## FOXP1 Forkhead box protein P1, Homo sapiens

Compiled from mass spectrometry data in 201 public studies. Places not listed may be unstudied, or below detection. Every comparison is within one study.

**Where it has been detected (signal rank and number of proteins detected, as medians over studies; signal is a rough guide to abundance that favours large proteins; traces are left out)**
skin tumor [no. 1100 of 6500 (1 study)]
H441 cells [no. 1800 of 7600 (3 studies, 1000 to 4400)]
NCI-H292 cells [no. 1700 of 6000 (1 study)]
TIG-3 cells [no. 1900 of 6700 (1 study)]
chronic lymphocytic leukemia cells [no. 1400 of 3800 (3 studies, 1400 to 2600)]
CD34+ hematopoietic stem/progenitor cells [no. 2000 of 7000 (1 study)]
VCaP cells [no. 1900 of 6300 (2 studies, 1500 to 2300)]
naive T cells [no. 2000 of 5400 (1 study)]
1321N1 cells [no. 3000 of 11000 (1 study)]
conventional CD4+ T cells [no. 1600 of 3000 (1 study)]
regulatory T cells [no. 1800 of 3100 (1 study)]
hESC-derived organoids [no. 2700 of 7200 (1 study)]
memory T cells [no. 2400 of 5500 (1 study)]
MRC-5 cells [no. 2000 of 3500 (1 study)]
peripheral blood leukocytes [no. 2100 of 4100 (1 study)]
breast tumor [no. 2300 of 4700 (2 studies, 1700 to 2900)]
mammary xenograft tumor (Homo sapiens with Mus musculus) [no. 3000 of 8100 (1 study)]
Kasumi-1 cells [no. 2600 of 5200 (2 studies, 1700 to 3400)]
T cells [no. 2300 of 4000 (1 study)]
OCI-AML2 cells [no. 2700 of 5200 (2 studies, 2200 to 3200)]
CD3+ T cells [no. 2100 of 3100 (1 study)]
OCI-Ly1 cells [no. 3400 of 7900 (1 study)]
Caco-2 cells [no. 2900 of 5800 (2 studies, 760 to 5100)]
D283 Med cells [no. 3800 of 9600 (1 study)]
mesenchymal stem cells [no. 3400 of 7500 (1 study)]
CD4+ T cells [no. 3400 of 7700 (2 studies, 2300 to 4600)]
peripheral blood leukemia cells [no. 3000 of 5600 (2 studies, 2600 to 3300)]
LPS141 cells [no. 3600 of 8200 (1 study)]
AML cells [no. 2900 of 5200 (2 studies, 2400 to 3500)]
PC-3 cells [no. 3700 of 8300 (2 studies, 3700 to 3800)]
peripheral blood mononuclear cells [no. 3200 of 5900 (3 studies, 1400 to 3900)]
soleus muscle [no. 3100 of 5800 (1 study)]
JeKo-1 cells [no. 3100 of 5500 (1 study)]
THP-1 cells [no. 3300 of 6100 (9 studies, middle half 2900 to 3400)]
LNCaP cells [no. 3900 of 8800 (1 study)]
endothelial colony forming cells [no. 3900 of 8300 (1 study)]
Mast97 cells [no. 4000 of 8700 (1 study)]
pericytes (Homo sapiens with Severe acute respiratory syndrome coronavirus 2) [no. 3400 of 6500 (1 study)]
HMC3 cells [no. 3800 of 8100 (2 studies, 2200 to 5500)]
RCC4 cells [no. 3500 of 6300 (1 study)]
MV4-11 cells [no. 3600 of 6700 (5 studies, 2600 to 5300)]
tonsil [no. 3100 of 5000 (1 study)]
KM12 cells [no. 3600 of 6700 (1 study)]
AML blasts [no. 3100 of 5000 (1 study)]
THP-1 cells (Homo sapiens with Semliki Forest virus) [no. 3100 of 4900 (1 study)]
pancreas [no. 3500 of 6200 (1 study)]
MDA-MB-231 cells [no. 3600 of 6400 (5 studies, 3000 to 5800)]
SK-BR-3 cells [no. 3300 of 5600 (1 study)]
dermal microvascular endothelial cells [no. 3600 of 6500 (1 study)]
MDA-MB-231-LM2 cells [no. 3400 of 5600 (1 study)]
peripheral blood AML blasts [no. 3400 of 5500 (1 study)]
SIG-M5 cells [no. 3500 of 5800 (1 study)]
Ramos cells [no. 3700 of 6600 (1 study)]
mobilized peripheral blood CD34+ cells [no. 4200 of 8300 (1 study)]
ARPE-19 cells [no. 4200 of 8300 (1 study)]
RS4;11 cells [no. 3600 of 5800 (1 study)]
Merkel cell carcinoma xenograft tumor (Homo sapiens with Mus musculus) [no. 4800 of 11000 (1 study)]
pericytes (Homo sapiens with Human immunodeficiency virus 1 with Severe acute respiratory syndrome coronavirus 2) [no. 3800 of 6500 (1 study)]
iPSC-derived cardiomyocytes [no. 4400 of 8500 (2 studies, 4000 to 4700)]
Huh7 cells [no. 4700 of 9800 (3 studies, 4200 to 5200)]
NALM-6 cells [no. 4300 of 8100 (1 study)]
pericytes [no. 3900 of 6500 (1 study)]
SK-MEL-147 cells [no. 4300 of 8000 (1 study)]
ML-2 cells [no. 3700 of 5800 (1 study)]
HT-1080 cells [no. 4600 of 8900 (1 study)]
iPSC-derived endothelial cells [no. 4000 of 6700 (1 study)]
SW1463 cells [no. 4600 of 8600 (1 study)]
LM2 cells [no. 4300 of 7400 (1 study)]
OCI-AML5 cells [no. 3800 of 5900 (1 study)]
LS180 cells [no. 5200 of 11000 (1 study)]
articular chondrocytes [no. 4300 of 7200 (1 study)]
HEK293T cells [no. 4500 of 7800 (7 studies, 3400 to 5600)]
pancreatic cancer cells [no. 4000 of 6300 (1 study)]
IMR-90 cells [no. 4400 of 7500 (1 study)]
Jurkat cells [no. 4500 of 7700 (3 studies, 4100 to 5400)]
SH-SY5Y cells [no. 4700 of 8600 (8 studies, middle half 4300 to 5100)]
MAST109 cells [no. 4800 of 8700 (1 study)]
BT-474 cells [no. 4500 of 7700 (2 studies, 3500 to 5500)]
U1 cells (Homo sapiens with Human immunodeficiency virus 1) [no. 4100 of 6400 (1 study)]
MCF7 cells [no. 4600 of 7900 (6 studies, 3500 to 6000)]
HUVEC [no. 4800 of 8900 (2 studies, 4500 to 5200)]
KBM-7 cells [no. 4500 of 7500 (1 study)]
U937 cells [no. 4300 of 6800 (2 studies, 3700 to 4900)]
PSN1 cells [no. 4900 of 8900 (1 study)]
HAP1 cells [no. 4500 of 7400 (6 studies, 3400 to 5000)]
SUM159PT cells [no. 3900 of 5600 (1 study)]
iPSC-derived midbrain progenitor cells [no. 4300 of 6700 (1 study)]
VL-17A cells [no. 4100 of 6100 (1 study)]
MCF10A cells [no. 4500 of 7500 (2 studies, 3800 to 5200)]
leukemic stem/progenitor cells [no. 4600 of 7800 (1 study)]
PL-21 cells [no. 4000 of 5700 (1 study)]
ME-1 cells [no. 4000 of 5800 (1 study)]
U2OS cells [no. 4600 of 7600 (5 studies, 3300 to 6000)]
SET-2 cells [no. 4100 of 5900 (1 study)]
LP-1 cells [no. 4800 of 8100 (1 study)]
T-ALL cells [no. 4600 of 7500 (1 study)]
NCI-H660 cells [no. 5200 of 9500 (1 study)]
giant cell tumor of bone cells [no. 4500 of 7000 (1 study)]
OCI-AML3 cells [no. 4100 of 6000 (1 study)]
MDA-MB-468 cells [no. 5600 of 11000 (1 study)]
A549 cells [no. 4800 of 8000 (3 studies, 3500 to 5900)]
aortic endothelial cells [no. 5000 of 8600 (1 study)]
HPAC cells [no. 4300 of 6100 (1 study)]
brain endothelial cells [no. 5000 of 8500 (1 study)]
NCI-H1975 cells [no. 4900 of 7900 (1 study)]
SW620 cells [no. 4400 of 6500 (1 study)]
HepG2 cells [no. 4900 of 8000 (8 studies, middle half 3800 to 5100)]
TEX cells [no. 4600 of 6800 (1 study)]
KYSE-270 cells [no. 5100 of 8300 (1 study)]
MOLM-13 cells [no. 4900 of 7600 (2 studies, 3900 to 5900)]
HEK293 cells [no. 5200 of 8200 (7 studies, 3900 to 6600)]
K562 cells [no. 5100 of 7800 (2 studies, 5000 to 5100)]
KCNR cells [no. 5300 of 8700 (1 study)]
mesangial cells [no. 4700 of 6800 (1 study)]
liver endothelial cells [no. 5300 of 8400 (1 study)]
iPSC-derived macrophages [no. 5500 of 9100 (1 study)]
MEG-01 cells [no. 5000 of 7400 (1 study)]
TT cells [no. 5200 of 8100 (1 study)]
Caco-2 cells (Homo sapiens with Severe acute respiratory syndrome coronavirus 2) [no. 5000 of 7400 (1 study)]
lung [no. 5500 of 8800 (1 study)]
Flp-In 293 cells [no. 5100 of 7700 (1 study)]
293T cells [no. 5100 of 7600 (1 study)]
hTERT RPE-1 cells [no. 5200 of 7800 (2 studies, 5000 to 5500)]
kidney endothelial cells [no. 5500 of 8500 (1 study)]
293T cells (Homo sapiens with Severe acute respiratory syndrome coronavirus 2) [no. 5200 of 7600 (1 study)]
SU.86.86 cells [no. 5300 of 7900 (1 study)]
lung endothelial cells [no. 5500 of 8500 (1 study)]
colorectal tumor [no. 6000 of 10000 (1 study)]
HT-29 cells [no. 5900 of 9400 (2 studies, 5800 to 6000)]
SK-MEL-28 cells [no. 6400 of 11000 (1 study)]
MM.1S cells [no. 5600 of 8300 (1 study)]
HCT116 cells [no. 6500 of 11000 (1 study)]
HEK293 Flp-In cells [no. 5800 of 8400 (1 study)]
JJN-3 cells [no. 5900 of 8400 (1 study)]
prostate cancer cells [no. 6600 of 9600 (1 study)]

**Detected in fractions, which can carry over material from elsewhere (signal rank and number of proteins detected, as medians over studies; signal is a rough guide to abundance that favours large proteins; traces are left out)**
RPE1 cells, chromatin [no. 1100 of 4600 (1 study)]
fibroblasts, nucleus [no. 1800 of 6600 (1 study)]
fibroblasts, nucleus (Homo sapiens with Murine respirovirus) [no. 1900 of 6600 (1 study)]

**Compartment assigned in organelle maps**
nucleus [NCI-H1975 cells, NCI-H2009 cells, HEK293 cells, SGBS preadipocytes, U2OS cells]
nucleosol [HCC827 cells, MCF7 cells, NCI-H322 cells]

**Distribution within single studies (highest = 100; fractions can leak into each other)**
bone cancer cell lines 100, liver cancer cell lines 80, haematopoietic and lymphoid cancer cell lines 76, stomach cancer cell lines 71, down to thyroid cancer cells 25
MCF7 cells 100, HCC1954 cells 58, LCC2 cells 56, HCC70 cells 54, down to HCC1569 cells 17
CAL-51 cells 100, MCF7 cells 89, HCC1419 cells 83, BT-20 cells 45, down to HCC38 cells 20
RPE1 cells 100, HEK293T cells 82, U2OS cells 40, HCT116 cells 11
LPS141 cells 100, SK-MEL-147 cells 62, NCI-H1975 cells 47, MCF7 cells 45, down to SK-MEL-2 cells 18
fractions of neural stem cells: nucleus 100, whole 21, cytosol 5

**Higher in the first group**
cultured human cells (FamC set); Torin plus CK2 inhibitor vs Torin alone: 1.3-fold (n=4)
embryoid bodies differentiated from human H9 embryonic stem cells vs human H9 embryonic stem cells; embryoid body differentiation vs undifferentiated stem cells: 1.7-fold (n=3)
human HEK293 cells; COX6B1 knockout vs wild type: 1.6-fold (n=3)
human HEK293 cells; ATP5F1B knockout vs wild type: 1.8-fold (n=3)
human HEK293T cells; chronic heat stress 39 °C for 4 days vs 37 °C, Hsp90α knockout: 1.8-fold (n=3)
human iPSC-derived endothelial cells vs human induced pluripotent stem cells; iPSC-derived endothelial cells (day 21) vs undifferentiated iPSCs: 3-fold (n=3)
human Ff-I01 iPSCs differentiated into hepatocyte-like cells in 2D culture; day 13 of differentiation vs day 0 iPSCs: 2.1-fold (n=3)
human K029A melanoma cells; chronic BRAF-inhibitor resistant vs parental, both DMSO-treated: 1.8-fold (n=3)
early-stage non-small cell lung cancer tumours; large cell neuroendocrine carcinoma vs adenocarcinoma: 1.3-fold (n=10)
human LX2 hepatic stellate cells; TGFb vs serum-free medium alone: 2.2-fold (n=3)
human LX-2 hepatic stellate cell line lysates; TGF-β1 vs untreated: 1.6-fold (n=6)
human MCF7 breast cancer cells; long-term estrogen-deprived (LTED) vs parental, both serum-starved and unstimulated: 1.8-fold (n=3)
human MCF7 breast cancer cells; tamoxifen-resistant (TAMR) vs parental, both serum-starved and unstimulated: 1.6-fold (n=3)
human MCF7 breast cancer cells; long-term estrogen-deprived (LTED) cells in their own estrogen-free medium vs parental cells in normal medium: 2.3-fold (n=3)
human MCF7 breast cancer cells; tamoxifen-resistant (TAMR) cells with 4-hydroxytamoxifen vs parental cells in normal medium: 3.1-fold (n=3)
human MCF7 breast cancer cells; long-term estrogen deprivation vs parental regular medium: 1.6-fold (n=3)
human pancreatic ductal adenocarcinoma cells; sotorasib (3 days) vs DMSO: 2-fold (n=3)
human pancreatic ductal adenocarcinoma cells; JWJ-01-306 (3 days) vs DMSO: 2-fold (n=3)
human PC3 prostate cancer cells vs human RWPE-1 benign prostate epithelial cells; PC3 prostate cancer cells vs benign RWPE-1 cells, both in MEM: 2.7-fold (n=3)

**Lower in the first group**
primary B cells isolated from human peripheral blood and cultured; EBV infection (4 days) vs uninfected: 1.3-fold (n=3)
primary B cells isolated from human peripheral blood and cultured; EBV infection (7 days) vs uninfected: 2-fold (n=3)
primary B cells isolated from human peripheral blood and cultured; EBV infection (14 days) vs uninfected: 4.3-fold (n=3)
primary B cells isolated from human peripheral blood and cultured; EBV infection (28 days) vs uninfected: 8.6-fold (n=3)
primary chronic lymphocytic leukemia B cells from peripheral blood of patients, cultured ex vivo; 96 h after BCR stimulation vs before stimulation: 2.1-fold (n=6)
human HEK293T cells; miR-34a vs negative control siRNA: 1.7-fold (n=5)
human HEK293T cells; abasic-modified miR-34a vs negative control siRNA: 1.7-fold (n=5)
human HEK293T cells; MLN4924 vs DMSO in cysteine-free medium: 2.3-fold (n=4)
CD34-positive hematopoietic stem cells from mobilized peripheral blood of healthy donors, expanded in vitro; 14 days on 2D polystyrene vs day 0: 1.9-fold (n=4)
CD34-positive hematopoietic stem cells from mobilized peripheral blood of healthy donors, expanded in vitro; 14 days on 3D PDMS scaffolds vs day 0: 2-fold (n=4)
human HFFF-TERT fibroblasts; vaccinia virus 8 h vs 18 h mock: 1.5-fold (n=3)
human HFFF-TERT fibroblasts; vaccinia virus 12 h vs 18 h mock: 1.6-fold (n=3)
human HFFF-TERT fibroblasts; vaccinia virus 18 h vs 18 h mock: 2-fold (n=3)
human HMC3 microglial cells; narciclasine (24 h) vs DMSO: 1.7-fold (n=3)
NP-40-insoluble fraction of human IMR90 lung fibroblasts; replicative senescent vs proliferative: 1.9-fold (n=4)
NP-40-insoluble fraction of human IMR90 lung fibroblasts; replicative senescent vs proliferative, both ATP-supplemented: 1.9-fold (n=4)
NP-40-soluble fraction of human IMR90 lung fibroblasts; replicative senescent vs proliferative: 1.7-fold (n=4)
NP-40-soluble fraction of human IMR90 lung fibroblasts; replicative senescent vs proliferative, both ATP-supplemented: 2-fold (n=4)
total lysate of human IMR90 lung fibroblasts; replicative senescent vs proliferative: 2-fold (n=4)
proliferative early-passage human IMR90 lung fibroblasts; Inflachromene (5 days) vs untreated: 3.1-fold (n=3)
proliferative early-passage human IMR90 lung fibroblasts; DMAG-17 (3 days) vs untreated: 1.6-fold (n=3)
proliferative early-passage human IMR90 lung fibroblasts; serum starvation (0.01% FBS, 1 day) vs complete medium: 1.8-fold (n=3)
human IMR90 lung fibroblasts; replicative senescence vs proliferative cells: 1.6-fold (n=4)
human IMR90 lung fibroblasts; replicative senescence vs proliferative: 1.6-fold (n=4)
human IMR90 lung fibroblasts; replicative senescence vs proliferative, both treated with 8 uM Bortezomib for 4 h: 1.6-fold (n=4)
H9 human embryonic stem cells differentiating into induced neurons by NGN2 induction; day 2 vs day 0 of neuronal differentiation: 1.7-fold (n=2)
H9 human embryonic stem cells differentiating into induced neurons by NGN2 induction; day 4 vs day 0 of neuronal differentiation: 1.7-fold (n=2)
H9 human embryonic stem cells differentiating into induced neurons by NGN2 induction; day 6 vs day 0 of neuronal differentiation: 1.9-fold (n=2)
H9 human embryonic stem cells differentiating into induced neurons by NGN2 induction; day 8 vs day 0 of neuronal differentiation: 1.8-fold (n=2); this study has 2 more such comparisons
human induced pluripotent stem cells 201B7 vs human dermal fibroblasts HDF1388 in culture; iPSC 201B7 vs parental dermal fibroblasts: 6.2-fold (n=3)
human Ff-I01 iPSCs differentiated into hepatocyte-like cells in 2D culture; day 7 of differentiation vs day 0 iPSCs: 2.8-fold (n=3)
human JeKo-1 mantle cell lymphoma cells with CRISPR activation; CTL019 CAR-T cells (3 days) vs no CAR-T cells, non-targeting control: 1.6-fold (n=3)
immortalized human KM155C25 skeletal muscle satellite cells; differentiation day 3 (72 h) vs proliferating myoblasts (day -1): 1.4-fold (n=3)
immortalized human KM155C25 skeletal muscle satellite cells; differentiation day 4 (96 h) vs proliferating myoblasts (day -1): 1.5-fold (n=3)
laser-microdissected cells from FFPE lymph node tissue of a patient with composite lymphoma; classical Hodgkin lymphoma cells vs germinal centre B cells: 3.5-fold (n=4, technical repeats)
laser-microdissected cells from FFPE lymph node tissue of a patient with composite lymphoma; classical Hodgkin lymphoma cells vs small lymphocytic lymphoma cells: 4.5-fold (n=4, technical repeats)
human MDA-MB-231 breast cancer cells; palbociclib (7 days) vs DMSO, in serum-containing medium: 2.2-fold (n=2)
human MDA-MB-231 breast cancer cells; palbociclib (7 days) vs DMSO, serum-free medium for the last 24 h: 2.3-fold (n=3)
human MM.1S multiple myeloma cells; E14 (1 µM, 18 h) vs DMSO: 2.3-fold (n=4)
human OMM2.5 uveal melanoma cells expressing Cas9 with a doxycycline-inducible CDS2 sgRNA; doxycycline-induced CDS2 knockout vs DMSO vehicle: 1.6-fold (n=3)
pancreatic cells differentiated in vitro from human embryonic stem cell line HUES8; day 59 duct-like organoids vs day 13 pancreatic progenitors: 1.4-fold (n=3)
human PaTu-8988T pancreatic cancer cells; 5 uM brequinar (24 h) vs DMSO: 1.7-fold (n=3)
human PC3 cells; compound T (48 h) vs DMSO: 1.7-fold (n=3)
human RPE1 cells arrested in G1 with palbociclib; palbociclib alone (enlarged) vs palbociclib plus Torin1 for 6 days: 1.3-fold (n=3)
human SH-SY5Y neuroblastoma cells; differentiation for 10 days vs undifferentiated, wild type: 1.8-fold (n=3)

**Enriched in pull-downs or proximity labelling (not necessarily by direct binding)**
BirA fusion streptavidin pull-downs from human CTV-1 cells; PU.1 ΔQ-BirA vs NLS-BirA: 6.2-fold (n=3)
co-immunoprecipitates from transfected human cells; IL-23alpha co-IP vs empty vector, both UV-irradiated: 3.5-fold (n=3)
RNA pull-downs from nuclear extract of human cultured cells; modified AMANZI A RNA pull-down vs sense control RNA pull-down: 3-fold (n=3)
RNA pull-downs from nuclear extract of human cultured cells; unmodified AMANZI A RNA pull-down vs sense control RNA pull-down: 2.9-fold (n=3)
RNA pull-downs from nuclear extract of human cultured cells; AMANZI G RNA pull-down vs sense control RNA pull-down: 2.1-fold (n=3)
anti-RING1B pull-downs from human fibroblasts vs anti-IgG pull-downs from human fibroblasts; RING1B pull-down vs IgG control, quiescent cells: quantified only in Quiescent RING1B (n=3)
APEX proximity-labelling streptavidin pull-downs from human HEK293 cells expressing mu-opioid receptor; EYA4-APEX vs cytosolic APEX: 9.2-fold (n=3)
GlcNAz click-chemistry pull-downs from human HEK293T cells; GlcNAz labeling vs no GlcNAz: 12-fold (n=3)
anti-GFP pull-downs from nuclear extracts of human K562 cells; GFP-LSD1 pull-down vs control pull-down: 2.5-fold (n=3)
streptavidin pull-downs of BioID fusions from human LNCaP cells; FOXA1-BioID vs GFP-BioID: quantified only in FOXA1 bait (n=3)
streptavidin pull-downs of biotinylated proteins from human MRC-5/hTERT lung fibroblasts expressing TurboID fusions; IRF9-TurboID vs TurboID-GFP, both with IFN-α2 for 20 min: quantified only in IRF9 20 min (n=3)
streptavidin pull-downs of biotinylated proteins from human MRC-5/hTERT lung fibroblasts expressing TurboID fusions; IRF9-TurboID vs TurboID-GFP, both with IFN-α2 for 120 min: quantified only in IRF9 120 min (n=3)
anti-EVI1 immunoprecipitates from nuclear lysates of human MUTZ3 cells vs IgG control immunoprecipitates from nuclear lysates of human MUTZ3 cells; EVI1 IP vs IgG IP, in 4x PLASS control cells: quantified only in EVI1 IP PLASS (n=3)
neutravidin pull-downs of biotinylated proteins from human NB4 cells expressing BirA ligase; C/EBPα p42-BirA vs BirA alone: 13-fold (n=8)
neutravidin pull-downs of biotinylated proteins from human NB4 cells expressing BirA ligase; C/EBPα p30-BirA vs BirA alone: 6.1-fold (n=4)
RIME chromatin pull-downs from human VCaP cells; SUMO2/3 pull-down vs IgG control pull-down, vehicle-treated: 49-fold (n=3)
RIME chromatin pull-downs from human VCaP cells; AR pull-down vs normal rabbit serum control pull-down, both with DHT for 2 h: quantified only in AR DMSO DHT (n=3)

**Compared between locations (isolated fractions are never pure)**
Homo sapiens; blood outgrowth endothelial cells vs umbilical vein endothelial cells, both untreated: 3.9-fold lower (n=3)
FACS-sorted T cell populations from peripheral blood of healthy adult volunteers; MAIT cells vs non-MAIT CD3+ T cells: quantified only in CD3 T cells (n=3)
Homo sapiens CD4+ T cells; nucleus vs cytosol, resting cells: 4.4-fold higher (n=3)
Homo sapiens CD4+ T cells; membrane/organelle fraction vs cytosol, resting cells: 4.4-fold higher (n=3)
Homo sapiens HEK293F cells; nuclear fraction vs cytoplasmic fraction: 10-fold higher (n=4)
Homo sapiens; HepG2 cells vs PH5CH hepatocytes: 2.7-fold higher (n=3)
human neural stem cells; nucleus vs whole cell input: 4.6-fold higher (n=4)
human neural stem cells; nucleus vs cytosol: 20-fold higher (n=4)

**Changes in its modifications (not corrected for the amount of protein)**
K442 acetylation (Q9H334): human HAP1 cells; HDAC3 knockout with catalytically inactive HDAC3 vs wild type: 2.6-fold lower (n=3)
S440 phosphorylation (Q9H334): human skin-derived mast cells cultured from skin; SCF (8 min) vs untreated: quantified only in SCF 8 min (n=3)
S625 phosphorylation (Q9H334): human skin-derived mast cells cultured from skin; SCF (30 min) vs untreated: quantified only in SCF 30 min (n=3)
S625 phosphorylation (Q9H334): human skin-derived mast cells cultured from foreskin tissue; SCF (30 min) vs untreated: quantified only in SCF 30 min (n=3)
S83 phosphorylation (Q9H334): human HaCaT cells; 10% serum (10 min) vs untreated: 2.7-fold lower (n=4)
S83 phosphorylation (Q9H334): differentiated human SGBS adipocytes at day 12 vs human SGBS preadipocytes; differentiated adipocytes (solvent) vs preadipocytes: quantified only in preadipocytes (n=4)